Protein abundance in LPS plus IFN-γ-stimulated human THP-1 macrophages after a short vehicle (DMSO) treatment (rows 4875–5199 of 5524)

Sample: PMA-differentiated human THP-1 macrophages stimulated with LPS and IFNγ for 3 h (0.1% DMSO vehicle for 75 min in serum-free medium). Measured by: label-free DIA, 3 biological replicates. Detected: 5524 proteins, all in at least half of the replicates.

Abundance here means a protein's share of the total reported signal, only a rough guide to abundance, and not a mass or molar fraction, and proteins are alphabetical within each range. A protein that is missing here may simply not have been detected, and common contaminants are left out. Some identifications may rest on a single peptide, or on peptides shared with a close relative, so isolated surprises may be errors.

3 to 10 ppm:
- ABCA1
- ACAD10
- ADCK1
- ADCK5
- ADGRL3
- ALG9
- ANKMY2
- AOAH
- AP1G2
- ARHGAP12
- ARL11
- ARNT
- ASF1B
- ATE1
- ATF6
- ATG2A
- ATG4C
- ATP11B
- AVEN
- BANP
- CABIN1
- CASP7
- CCDC50
- CCNL2
- CDC42EP4
- CDYL
- CENPN
- CHST14
- COQ10B
- CSNK1G3
- CTU2
- DCAF11
- DHX34
- DHX40
- DIPK2A
- DNMT3A
- ENTPD1
- ENTPD4
- ENTR1
- EPB41
- ERCC3
- FABP3
- FADS2
- FAM234A
- FAM241A
- FAM32A
- FBXL18
- FCGR1BP
- FPGT
- FYN
- GALNT4
- GCC2
- GCFC2
- GDPD1
- GEMIN8
- GIMAP4
- GLCCI1
- GPRIN1
- GRAMD2B
- GZF1
- HAUS6
- HERC1
- HERC2
- HMG20B
- HMGXB4
- HSD11B1
- HYCC1
- IQSEC2
- IRAK2
- JUND
- KCTD5
- KDM5C
- KIF20A
- KIF21A
- KIF21B
- LARP1B
- LETMD1
- LRRC41
- LRRK2
- MARS2
- MCRS1
- MFSD6
- MON1B
- MPV17L2
- MRFAP1
- MRM1
- MRPS26
- MRTFA
- MTFR1
- MTFR2
- MTMR1
- MTMR2
- MTO1
- MVB12B
- NCOA3
- NDE1
- NF1
- NFKBIZ
- NR4A3
- NSMCE2
- NUDT16
- ODF2
- OFD1
- OGA
- OPTN
- PDK2
- PIGN
- PIKFYVE
- PNPLA2
- POLA1
- POLRMT
- POMT1
- PRKAB2
- PUS3
- QSOX2
- RALGAPA1
- RALGAPA2
- RBM15B
- RRAS2
- SFXN4
- SLC25A17
- SLC27A2
- SLC39A10
- SLX4
- SMC6
- SMG7
- SMPD1
- SNX15
- SNX24
- SP2
- SPOCK1
- STK11
- TAF1
- TAF2
- TAF4
- TBC1D2
- TBC1D2B
- TBC1D4
- TBC1D8
- TMBIM1
- TMEM260
- TNIK
- TRERF1
- TXLNG
- UBE3B
- UBXN8
- UEVLD
- USP25
- UXT
- VPS13A
- WASHC2A
- WDFY3
- WDR6
- WDTC1
- ZHX1
- ZKSCAN1
- ZNF629
- ZSWIM8
- ZWILCH
- ZWINT

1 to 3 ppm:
- ADSS1
- AFF4
- AMACR
- AMFR
- ANKRD22
- ANXA8
- AP4M1
- APOL1
- ASDURF
- ATAD2B
- ATP7A
- ATRN
- BCLAF3
- BLZF1
- BMI1
- BRD7
- BTD
- C2orf76
- CAMLG
- CAMSAP2
- CASP10
- CCDC82
- CCNL1
- CCP110
- CD1C
- CDAN1
- CEP41
- CHD1
- CHM
- CLIC6
- COMMD6
- COX7A2L
- CPEB4
- DAP
- DGKA
- DPH2
- DUS1L
- EEIG2
- EOGT
- ERICH1
- FAM83D
- FAM83H
- FARS2
- FBXO7
- FERRY3
- FHIP1B
- FIGNL1
- FKBPL
- FLVCR2
- GNB1L
- GPC4
- GPR180
- GSE1
- H2AC20/H2AC18
- HERC5
- IFIT5
- IL1A
- ITSN1
- JAK1
- KAT6A
- KCTD10
- KIN
- KLC2
- KLF4
- KRIT1
- MADD
- MAP3K11
- MAP4K1
- MAST3
- MED13L
- MED30
- MGRN1
- Mgu
- MICU2
- MLLT6
- MLST8
- MPLKIP
- MPRIP
- MTFP1
- MUS81
- NAA16
- NAA40
- NAB1
- NEDD1
- NFATC3
- NOS1AP
- NR2C1
- NSMCE4A
- ORAI1
- PARP2
- PHLDA1
- PIGO
- PITPNM1
- PKMYT1
- PLXNA1
- PPIL2
- PRR14L
- PTPRO
- PUS7L
- PYURF
- RAB27B
- RAB3IL1
- RAD18
- RBM4B
- RC3H1
- RECK
- RIN1
- RIN3
- RNF25
- RNPC3
- RPAP2
- RPS6KB2
- RTP4
- SCD
- SENP1
- SENP5
- SERPINF1
- SETD1B
- SHKBP1
- SIGLEC1
- SIN3B
- SLC15A3
- SLC25A25
- SLC41A3
- SLC66A2
- SLC7A6
- SMARCAL1
- SRR
- SUPT7L
- TARBP2
- TCEAL1
- TCEAL4
- TCP11L1
- TDP2
- TENT2
- TFE3
- THAP12
- TIPIN
- TMEM164
- TOP3B
- TRPC4AP
- TRUB2
- TSC1
- TSPYL1
- TTC19
- TTC33
- TUBGCP5
- TXNDC15
- UACA
- ULK1
- ULK3
- UMAD1
- UNK
- USP28
- VAMP4
- VEZF1
- VPS13B
- WDR45
- WDR76
- WRN
- XIAP
- XXYLT1
- YAF2
- YEATS2
- ZNF280C